Arhgap12 (Rho GTPase-activating protein 12), Rattus norvegicus

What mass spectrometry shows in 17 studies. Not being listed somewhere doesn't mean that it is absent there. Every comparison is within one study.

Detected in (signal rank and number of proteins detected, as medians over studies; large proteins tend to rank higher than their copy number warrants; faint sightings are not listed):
INS-1E cells [#2300 of 10000 (1 study)]
spinal cord [#2600 of 7100 (1 study)]
hippocampus [#2400 of 5600 (5 studies, 1500 to 5100)]
heart primordium [#3200 of 7200 (1 study)]
neurointermediate lobe of pituitary [#3500 of 7400 (2 studies, 2700 to 4400)]
frontal cortex [#3500 of 6700 (1 study)]
primitive heart tube [#3900 of 7100 (1 study)]
cortical neurons [#3200 of 4700 (1 study)]
heart [#4000 of 6500 (2 studies, 3500 to 4500)]
NR8383 cells [#4000 of 6000 (1 study)]

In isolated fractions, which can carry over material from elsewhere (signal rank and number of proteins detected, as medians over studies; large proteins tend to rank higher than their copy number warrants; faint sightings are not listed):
INS-1E cells, cytoplasm [#1300 of 6800 (1 study)]

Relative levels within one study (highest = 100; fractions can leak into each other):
fractions of INS-1E cells: cytoplasm 100, whole 46, membranes 23, nucleus 17

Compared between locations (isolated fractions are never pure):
cytoplasm vs total lysate [Rattus norvegicus INS-1E cells]: 1.7× higher (n=3)
membrane fraction vs total lysate [Rattus norvegicus INS-1E cells]: 2.3× lower (n=3)
nucleus vs total lysate [Rattus norvegicus INS-1E cells]: 2.8× lower (n=3)

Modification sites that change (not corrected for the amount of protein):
S163 phosphorylation (A0A0G2K1Z2): cyclosporine A (3 days) vs saline vehicle [kidney of Wistar rats]: 1.6× higher (n=4)
T229 and/or S238 phosphorylation (A0A0G2K1Z2): hyperosmotic stress vs untreated [differentiated rat L6 myotubes]: 1.8× lower (n=3)